Title: RPL3 (Uncharacterized protein), Canis lupus

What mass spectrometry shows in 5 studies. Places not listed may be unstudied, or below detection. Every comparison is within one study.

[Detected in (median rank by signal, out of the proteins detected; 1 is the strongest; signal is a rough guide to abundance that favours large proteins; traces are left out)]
  endothelial colony-forming cells; #260 of 7200 (1 study)
  mammary tumor; #750 of 2000 (1 study)

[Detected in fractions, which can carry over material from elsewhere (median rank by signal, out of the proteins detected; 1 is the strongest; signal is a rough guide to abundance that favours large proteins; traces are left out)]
  dog uterine stromal cells, extracellular vesicles; #98 of 2200 (1 study)
  MDCK cells, extracellular vesicles; #190 of 780 (1 study)
  jejunum, mucus; #420 of 3500 (1 study)
  duodenum, mucus; #420 of 3300 (1 study)
  ileum, mucus; #420 of 3100 (1 study)
  cecum, mucus; #440 of 2700 (1 study)
  distal colon, mucus; #750 of 3600 (1 study)
  proximal colon, mucus; #790 of 3200 (1 study)